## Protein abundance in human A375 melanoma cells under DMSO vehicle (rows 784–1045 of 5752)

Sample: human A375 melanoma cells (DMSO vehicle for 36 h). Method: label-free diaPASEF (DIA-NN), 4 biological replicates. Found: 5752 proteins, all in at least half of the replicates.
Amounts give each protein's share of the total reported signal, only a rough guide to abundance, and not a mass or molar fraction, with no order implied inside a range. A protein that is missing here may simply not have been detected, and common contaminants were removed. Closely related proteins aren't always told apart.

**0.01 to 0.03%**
- ABCD1 ATP-binding cassette sub-family D member 1
- ABCE1 ATP-binding cassette sub-family E member 1
- ABHD14B Putative protein-lysine deacylase ABHD14B
- ACTR3 Actin-related protein 3
- ADAR Double-stranded RNA-specific adenosine deaminase
- ADRM1 Proteasomal ubiquitin receptor ADRM1
- AIMP1 Aminoacyl tRNA synthase complex-interacting multifunctional protein 1
- AKR1A1 Aldo-keto reductase family 1 member A1
- AP2A1 AP-2 complex subunit alpha-1
- APMAP Adipocyte plasma membrane-associated protein
- ARHGAP1 Rho GTPase-activating protein 1
- ARHGEF2 Rho guanine nucleotide exchange factor 2
- ARPC2 Actin-related protein 2/3 complex subunit 2
- ARPC4 Actin-related protein 2/3 complex subunit 4
- ATAD3A ATPase family AAA domain-containing protein 3A
- ATP5PD ATP synthase peripheral stalk subunit d, mitochondrial
- ATP5PF ATP synthase peripheral stalk subunit F6, mitochondrial
- ATP6V1A V-type proton ATPase catalytic subunit A
- BOLA2 BolA-like protein 2
- BPNT1 3'(2'),5'-bisphosphate nucleotidase 1
- C11orf98 Uncharacterized protein C11orf98
- C9orf78 Splicing factor C9orf78
- CAT Catalase
- CBL E3 ubiquitin-protein ligase CBL
- CCDC25 Coiled-coil domain-containing protein 25
- CD2BP2 CD2 antigen cytoplasmic tail-binding protein 2
- CDK6 Cyclin-dependent kinase 6
- CDKN2AIP CDKN2A-interacting protein
- CHCHD2 Coiled-coil-helix-coiled-coil-helix domain-containing protein 2
- CHCHD3 MICOS complex subunit MIC19
- CIAPIN1 Anamorsin
- CKAP4 Cytoskeleton-associated protein 4
- CLNS1A Methylosome subunit pICln
- CLTA Clathrin light chain A
- COA6 Cytochrome c oxidase assembly factor 6 homolog
- COMT Catechol O-methyltransferase
- COPE Coatomer subunit epsilon
- COPG1 Coatomer subunit gamma-1
- COX5A Cytochrome c oxidase subunit 5A, mitochondrial
- COX5B Cytochrome c oxidase subunit 5B, mitochondrial
- COX6B1 Cytochrome c oxidase subunit 6B1
- CSNK2A1 Casein kinase II subunit alpha
- CSPG4 Chondroitin sulfate proteoglycan 4
- CSRP1 Cysteine and glycine-rich protein 1
- CSTF2 Cleavage stimulation factor subunit 2
- CTNNBL1 Beta-catenin-like protein 1
- CTPS1 CTP synthase 1
- CUL5 Cullin-5
- CYB5B Cytochrome b5 type B
- DAD1 Dolichyl-diphosphooligosaccharide--protein glycosyltransferase subunit DAD1
- DCTN2 Dynactin subunit 2
- DCTPP1 dCTP pyrophosphatase 1
- DDX19A ATP-dependent RNA helicase DDX19A
- DDX46 Probable ATP-dependent RNA helicase DDX46
- DENR Density-regulated protein
- DERPC Decreased expression in renal and prostate cancer protein
- DHX16 Pre-mRNA-splicing factor ATP-dependent RNA helicase DHX16
- DIABLO Diablo IAP-binding mitochondrial protein
- DKC1 H/ACA ribonucleoprotein complex subunit DKC1
- DLST Dihydrolipoyllysine-residue succinyltransferase component of 2-oxoglutarate dehydrogenase complex, mitochondrial
- DNAJA2 DnaJ homolog subfamily A member 2
- DNAJB1 DnaJ homolog subfamily B member 1
- DNM2 Dynamin-2
- DPM1 Dolichol-phosphate mannosyltransferase subunit 1
- DRG1 Developmentally-regulated GTP-binding protein 1
- DYNC1H1 Cytoplasmic dynein 1 heavy chain 1
- DYNLRB1 Dynein light chain roadblock-type 1
- EBNA1BP2 Probable rRNA-processing protein EBP2
- EEF1E1 Eukaryotic translation elongation factor 1 epsilon-1
- EIF2B1 Translation initiation factor eIF2B subunit alpha
- EIF3H Eukaryotic translation initiation factor 3 subunit H
- EIF3I Eukaryotic translation initiation factor 3 subunit I
- EIF3M Eukaryotic translation initiation factor 3 subunit M
- EIF4E Eukaryotic translation initiation factor 4E
- EIF5 Eukaryotic translation initiation factor 5
- ELOC Elongin-C
- EPS15L1 Epidermal growth factor receptor substrate 15-like 1
- ERP44 Endoplasmic reticulum resident protein 44
- EXOSC1 Exosome complex component CSL4
- FARSA Phenylalanine--tRNA ligase alpha subunit
- FARSB Phenylalanine--tRNA ligase beta subunit
- FKBP3 Peptidyl-prolyl cis-trans isomerase FKBP3
- FTH1 Ferritin heavy chain
- FUBP3 Far upstream element-binding protein 3
- GABARAPL2 Gamma-aminobutyric acid receptor-associated protein-like 2
- GAR1 H/ACA ribonucleoprotein complex subunit 1
- GDI1 Rab GDP dissociation inhibitor alpha
- GNL3 Guanine nucleotide-binding protein-like 3
- GOT1 Aspartate aminotransferase, cytoplasmic
- GPS1 COP9 signalosome complex subunit 1
- HDGFL2 Hepatoma-derived growth factor-related protein 2
- HK2 Hexokinase-2
- HLA-DRB1 HLA class II histocompatibility antigen, DRB1 beta chain
- HMGN1 Non-histone chromosomal protein HMG-14
- HNRNPH2 Heterogeneous nuclear ribonucleoprotein H2
- HPRT1 Hypoxanthine-guanine phosphoribosyltransferase
- HSD17B12 Very-long-chain 3-oxoacyl-CoA reductase
- HSD17B4 Peroxisomal multifunctional enzyme type 2
- HTATSF1 17S U2 SnRNP complex component HTATSF1
- IARS2 Isoleucine--tRNA ligase, mitochondrial
- IDH1 Isocitrate dehydrogenase [NADP] cytoplasmic
- IPO9 Importin-9
- IQGAP1 Ras GTPase-activating-like protein IQGAP1
- JPT1 Jupiter microtubule associated homolog 1
- JPT2 Jupiter microtubule associated homolog 2
- KTN1 Kinectin
- LAMC1 Laminin subunit gamma-1
- LARP1 La-related protein 1
- LETM1 Mitochondrial proton/calcium exchanger protein
- LLPH Protein LLP homolog
- LRRC47 Leucine-rich repeat-containing protein 47
- LUC7L Putative RNA-binding protein Luc7-like 1
- LUC7L2 Putative RNA-binding protein Luc7-like 2
- LYPLA2 Acyl-protein thioesterase 2
- M6PR Cation-dependent mannose-6-phosphate receptor
- MAPRE1 Microtubule-associated protein RP/EB family member 1
- MAT2B Methionine adenosyltransferase 2 subunit beta
- MCM2 DNA replication licensing factor MCM2
- MCM4 DNA replication licensing factor MCM4
- MCM5 DNA replication licensing factor MCM5
- MCM6 DNA replication licensing factor MCM6
- MCM7 DNA replication licensing factor MCM7
- MRTO4 mRNA turnover protein 4 homolog
- MSH6 DNA mismatch repair protein Msh6
- MYL12B/MYL12A Myosin regulatory light chain 12B
- MYOF Myoferlin
- NAA15 N-alpha-acetyltransferase 15, NatA auxiliary subunit
- NAT10 RNA cytidine acetyltransferase
- NAXE NAD(P)H-hydrate epimerase
- NDUFA5 NADH dehydrogenase [ubiquinone] 1 alpha subcomplex subunit 5
- NDUFB10 NADH dehydrogenase [ubiquinone] 1 beta subcomplex subunit 10
- NDUFS1 NADH-ubiquinone oxidoreductase 75 kDa subunit, mitochondrial
- NDUFS8 NADH dehydrogenase [ubiquinone] iron-sulfur protein 8, mitochondrial
- NEDD8 Ubiquitin-like protein NEDD8
- NIBAN2 Protein Niban 2
- NIFK MKI67 FHA domain-interacting nucleolar phosphoprotein
- NOC2L Nucleolar complex protein 2 homolog
- NOC3L Nucleolar complex protein 3 homolog
- NOLC1 Nucleolar and coiled-body phosphoprotein 1
- NPEPPS Puromycin-sensitive aminopeptidase
- NUCKS1 Nuclear ubiquitous casein and cyclin-dependent kinase substrate 1
- NUDT5 ADP-sugar pyrophosphatase
- NUP107 Nuclear pore complex protein Nup107
- NUP155 Nuclear pore complex protein Nup155
- NUP93 Nuclear pore complex protein Nup93
- NUP98 Nuclear pore complex protein Nup98-Nup96
- OTUB1 Ubiquitin thioesterase OTUB1
- P3H1 Prolyl 3-hydroxylase 1
- PAF1 RNA polymerase II-associated factor 1 homolog
- PAFAH1B3 Platelet-activating factor acetylhydrolase IB subunit alpha1
- PAGE2B/PAGE2 Putative G antigen family E member 3
- PAK1IP1 p21-activated protein kinase-interacting protein 1
- PDCD6IP Programmed cell death 6-interacting protein
- PDE12 2',5'-phosphodiesterase 12
- PFAS Phosphoribosylformylglycinamidine synthase
- PFDN1 Prefoldin subunit 1
- PFDN5 Prefoldin subunit 5
- PFDN6 Prefoldin subunit 6
- PFKM ATP-dependent 6-phosphofructokinase, muscle type
- PGAM5 Serine/threonine-protein phosphatase PGAM5, mitochondrial
- PLOD1 Procollagen-lysine,2-oxoglutarate 5-dioxygenase 1
- PLS3 Plastin-3
- POLR2H DNA-directed RNA polymerases I, II, and III subunit RPABC3
- PPA1 Inorganic pyrophosphatase
- PPP1CA Serine/threonine-protein phosphatase PP1-alpha catalytic subunit
- PPP3CA Protein phosphatase 3 catalytic subunit alpha
- PRDX4 Peroxiredoxin-4
- PRKAR1A cAMP-dependent protein kinase type I-alpha regulatory subunit
- PRPF3 U4/U6 small nuclear ribonucleoprotein Prp3
- PRPF4 U4/U6 small nuclear ribonucleoprotein Prp4
- PSMA2 Proteasome subunit alpha type-2
- PSMB5 Proteasome subunit beta type-5
- PSMB7 Proteasome subunit beta type-7
- PSMC2 26S proteasome regulatory subunit 7
- PSMD4 26S proteasome non-ATPase regulatory subunit 4
- PSMD6 26S proteasome non-ATPase regulatory subunit 6
- PSMD8 26S proteasome non-ATPase regulatory subunit 8
- PTPA Serine/threonine-protein phosphatase 2A activator
- PTPN1 Tyrosine-protein phosphatase non-receptor type 1
- PTPN23 Tyrosine-protein phosphatase non-receptor type 23
- PYCR2 Pyrroline-5-carboxylate reductase 2
- QKI KH domain-containing RNA-binding protein QKI
- RAB1A Ras-related protein Rab-1A
- RAB21 Ras-related protein Rab-21
- RAB2B Ras-related protein Rab-2B
- RAB6A Ras-related protein Rab-6A
- RAD23B UV excision repair protein RAD23 homolog B
- RAP1GDS1 Rap1 GTPase-GDP dissociation stimulator 1
- RAVER1 Ribonucleoprotein PTB-binding 1
- RBBP4 Histone-binding protein RBBP4
- RBM12 RNA-binding protein 12
- RBM14 RNA-binding protein 14
- RBM27 RNA-binding protein 27
- RCN1 Reticulocalbin-1
- RCN2 Reticulocalbin-2
- RER1 Protein RER1
- RNPS1 RNA-binding protein with serine-rich domain 1
- RPL28 Large ribosomal subunit protein eL28
- RPL36A/RPL36AL Large ribosomal subunit protein eL42
- RPL39/RPL39P5 Large ribosomal subunit protein eL39
- RPS6KA1 Ribosomal protein S6 kinase alpha-1
- RRBP1 Ribosome-binding protein 1
- RRS1 Ribosome biogenesis regulatory protein homolog
- S100A11 Protein S100-A11
- SAE1 SUMO-activating enzyme subunit 1
- SAFB Scaffold attachment factor B1
- SARNP SAP domain-containing ribonucleoprotein
- SCAMP3 Secretory carrier-associated membrane protein 3
- SEC11A Signal peptidase complex catalytic subunit SEC11A
- SEC22B Vesicle-trafficking protein SEC22b
- SEC23B Protein transport protein Sec23B
- SEPTIN2 Septin-2
- SF3B4 Splicing factor 3B subunit 4
- SLC25A11 Mitochondrial 2-oxoglutarate/malate carrier protein
- SLC26A2 Sulfate transporter
- SLC38A2 Sodium-coupled neutral amino acid symporter 2
- SMARCC1 SWI/SNF complex subunit SMARCC1
- SNRPA U1 small nuclear ribonucleoprotein A
- SNX1 Sorting nexin-1
- SORD Sorbitol dehydrogenase
- SPCS1 Signal peptidase complex subunit 1
- SPCS2 Signal peptidase complex subunit 2
- SRP68 Signal recognition particle subunit SRP68
- SRSF3 Serine/arginine-rich splicing factor 3
- SRSF4 Serine/arginine-rich splicing factor 4
- SRSF6 Serine/arginine-rich splicing factor 6
- STAU1 Double-stranded RNA-binding protein Staufen homolog 1
- STT3A Dolichyl-diphosphooligosaccharide--protein glycosyltransferase subunit STT3A
- SUGT1 Protein SGT1 homolog
- TAF15 TATA-binding protein-associated factor 2N
- TBCB Tubulin-folding cofactor B
- TBL3 Transducin beta-like protein 3
- TCOF1 Treacle protein
- TFG Protein TFG
- TIMM44 Mitochondrial import inner membrane translocase subunit TIM44
- TIMM50 Mitochondrial import inner membrane translocase subunit TIM50
- TMEM33 Transmembrane protein 33
- TMX1 Thioredoxin-related transmembrane protein 1
- TOMM22 Mitochondrial import receptor subunit TOM22 homolog
- TOMM40 Mitochondrial import receptor subunit TOM40 homolog
- TOMM70 Mitochondrial import receptor subunit TOM70
- TOP2A DNA topoisomerase 2-alpha
- TWF2 Twinfilin-2
- TXNL1 Thioredoxin-like protein 1
- UAP1 UDP-N-acetylhexosamine pyrophosphorylase
- UBQLN4 Ubiquilin-4
- UFD1 Ubiquitin recognition factor in ER-associated degradation protein 1
- UGP2 UTP--glucose-1-phosphate uridylyltransferase
- UQCRB Cytochrome b-c1 complex subunit 7
- UQCRC1 Cytochrome b-c1 complex subunit 1, mitochondrial
- UQCRC2 Cytochrome b-c1 complex subunit 2, mitochondrial
- UQCRFS1 Cytochrome b-c1 complex subunit Rieske, mitochondrial
- USP5 Ubiquitin carboxyl-terminal hydrolase 5
- USP7 Ubiquitin carboxyl-terminal hydrolase 7
- USP9X Ubiquitin carboxyl-terminal hydrolase 9X
- VAPA Vesicle-associated membrane protein-associated protein A
- VARS1 Valine--tRNA ligase
- VCL Vinculin
- VPS35 Vacuolar protein sorting-associated protein 35
- VPS4A Vacuolar protein sorting-associated protein 4A
- WDR43 WD repeat-containing protein 43
- ZNF207 BUB3-interacting and GLEBS motif-containing protein ZNF207